Csnk1g1 (Casein kinase I isoform gamma-1) in Mus musculus [Q8BTH8]

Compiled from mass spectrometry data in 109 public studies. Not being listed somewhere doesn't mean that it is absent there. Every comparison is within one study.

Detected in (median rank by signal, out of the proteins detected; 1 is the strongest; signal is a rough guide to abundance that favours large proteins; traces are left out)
hippocampal neurons [#1600 of 8000 (1 study)]
MIN6 cells [#2000 of 8300 (1 study)]
cerebral cortex [#2000 of 7100 (4 studies, 1500 to 5000)]
cerebellum [#2300 of 6000 (3 studies, 2100 to 3200)]
pancreatic cancer cells [#2500 of 7100 (1 study)]
hippocampus [#2500 of 6300 (10 studies, middle half 2000 to 3400)]
striatum [#2900 of 8300 (2 studies, 2700 to 3100)]
full-grown oocytes [#2200 of 4200 (1 study)]
induced regulatory T cells [#2100 of 3800 (1 study)]
IMG microglial cells [#3200 of 7700 (2 studies, 980 to 5300)]
retina [#3100 of 7300 (3 studies, 2300 to 3600)]
γδT17 cells [#2800 of 6100 (1 study)]
spinal cord macrophages [#3300 of 8400 (1 study)]
Th2 cells [#3400 of 7200 (2 studies, 3300 to 3400)]
hypothalamus [#3200 of 6200 (2 studies, 3100 to 3200)]
T-cell blasts [#2700 of 4100 (1 study)]
immortalized bone marrow-derived macrophages [#2700 of 4400 (1 study)]
bone marrow neutrophils [#2800 of 4200 (1 study)]
lung adenocarcinoma cells [#3300 of 5500 (1 study)]
cytotoxic T cells [#3600 of 6700 (4 studies, 3300 to 3900)]
cultured microglia [#3700 of 7000 (1 study)]
microglia [#3800 of 7400 (1 study)]
podocytes [#3900 of 7400 (1 study)]
mIMCD3 cells [#3400 of 5500 (1 study)]
cultured hippocampal neurons [#3000 of 4400 (1 study)]
brain [#3800 of 6300 (16 studies, middle half 2500 to 4500)]
CD4+ T cells [#4100 of 7400 (3 studies, 3200 to 4200)]
heart [#3700 of 6000 (1 study)]
NIH-3T3 cells [#4000 of 6800 (2 studies)]
T cells [#3900 of 6500 (2 studies, 3200 to 4700)]
embryonic fibroblasts [#4100 of 6900 (5 studies, 3500 to 4900)]
nucleus accumbens [#3600 of 5400 (1 study)]
lung fibroblasts [#4200 of 7100 (1 study)]
primary myoblasts [#3800 of 6000 (1 study)]
blood myeloid cells [#3900 of 6000 (1 study)]
bEnd.3 cells [#3700 of 5600 (1 study)]
prefrontal cortex [#4000 of 6400 (1 study)]
CD8+ T cells [#4200 of 7100 (3 studies, 2600 to 5400)]
cortex [#4100 of 6700 (1 study)]
mini-oocytes [#3900 of 6000 (1 study)]
primary neurons [#4900 of 9200 (1 study)]
fibroblasts [#4600 of 7900 (1 study)]
embryonic stem cells [#4300 of 6800 (4 studies, 3100 to 4900)]
lung [#4900 of 7900 (5 studies, 4000 to 6300)]
colon epithelial cells [#4900 of 7700 (1 study)]
thalamus [#5300 of 8800 (1 study)]
mast cells [#4600 of 6600 (1 study)]
cortical astrocytes [#4600 of 6500 (1 study)]
brown adipose tissue [#4700 of 7000 (2 studies, 4100 to 5400)]
spleen [#5400 of 8600 (2 studies, 5200 to 5500)]
subcutaneous adipose tissue [#5400 of 8700 (1 study)]
visceral adipose tissue [#5500 of 8700 (1 study)]
BV-2 cells [#5300 of 8100 (1 study)]
thymus [#5300 of 7900 (2 studies, 5200 to 5300)]
testis [#5900 of 8600 (1 study)]

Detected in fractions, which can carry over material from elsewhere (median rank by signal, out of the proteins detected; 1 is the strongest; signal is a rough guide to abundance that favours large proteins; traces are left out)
T-cell blasts, T-cell immunological synaptosomes [#400 of 3300 (1 study)]
T-cell blasts, exosomes [#670 of 3500 (1 study)]
dermal microvascular endothelial cells, extracellular vesicles [#710 of 3300 (1 study)]
cerebral cortex, synaptosomes [#1900 of 8100 (1 study)]
hippocampus, synaptosomes [#1900 of 8100 (1 study)]

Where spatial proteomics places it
plasma membrane (UniProt gives cytoplasm) [E14TG2a cells]

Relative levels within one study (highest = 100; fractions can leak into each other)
cultured microglia 100, BV-2 cells 35, microglia 15
fractions of 4T1 cells: small extracellular vesicles 100, motile vesicles 31, blebbisomes 24, large extracellular vesicles 16, down to 2800 g pellet 8

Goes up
primary B cells from mouse lymph nodes; activated vs naive: 2.8x (n=3)
B cells purified from lymph nodes of adult C57BL/6 mice; anti-CD40 + IL-4 (40 h) vs naive: 2.6x (n=3)
B cells purified from lymph nodes of adult C57BL/6 mice; anti-IgM + IL-4 (40 h) vs naive: 1.8x (n=3)
mouse embryonic stem cell-derived gastruloids; 120 h vs 0 h: 1.5x (n=3)
hippocampus of adult mice; type 2 diabetes (DMSO vehicle) vs healthy control: 1.5x (n=4)
immortalized bone-marrow-derived macrophages from mice; transfected Kdo2-lipid A (1 ng/mL, 24 h) vs untreated: 2.2x (n=3)
murine T cells; hypoxia vs normoxia, wild type: 2.4x (n=4)

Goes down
tibial cortical bone of adult male C57BL/6JCrl mice with bone marrow removed; bispecific anti-sclerostin/DKK1 antibody vs vehicle, in control-diet mice: quantified only in control vehicle (n=5)
oocyte-like cells (mini-oocytes) induced in culture from mouse embryonic stem cells vs fully grown oocytes collected from ovaries of mice; 4F mini-oocytes (day 21) vs in vivo fully grown oocytes: 3.6x (n=3)
retina of Oat mutant mouse line; Oat knockout vs heterozygous: 1.5x (n=4)

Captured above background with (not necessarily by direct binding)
biotinylated proteins captured from hippocampal CA1 of mice; PSD95-TurboID in stratum oriens vs control TurboID: 2.6x (n=4)
biotinylated proteins captured from hippocampal CA1 of mice; PSD95-TurboID in stratum radiatum vs control TurboID: 3.3x (n=4)

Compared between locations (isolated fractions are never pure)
extracellular vesicles from mouse 4T1 breast cancer cells; MoVes vs small EVs: 2.7x lower (n=3)
extracellular vesicles from mouse 4T1 breast cancer cells; MoVes vs large EVs: 1.7x higher (n=3)
Mus musculus T-cell blasts; TIS vs parental cell lysate: 41x higher (n=3)
Mus musculus T-cell blasts; exosomes vs parental cell lysate: 4.2x higher (n=3)
Mus musculus T-cell blasts; TIS vs parental cell lysate: 11x higher (n=3)
Mus musculus T-cell blasts; exosomes vs parental cell lysate: 21x higher (n=3)

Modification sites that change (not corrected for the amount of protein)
S347 phosphorylation (Q8BTH8): mouse Ba/F3 pro-B cells expressing JAK2; JAK2 V617F vs wild-type JAK2, both untreated: quantified only in WT untreated (n=4)
S347 phosphorylation (Q8BTH8): mouse Ba/F3 pro-B cells expressing JAK2; ruxolitinib and EPO vs EPO alone, wild-type JAK2: 1.8x higher (n=4)
S361 phosphorylation (Q8BTH8): mouse Ba/F3 pro-B cells expressing JAK2; JAK2 V617F vs wild-type JAK2, both untreated: 1.8x lower (n=4)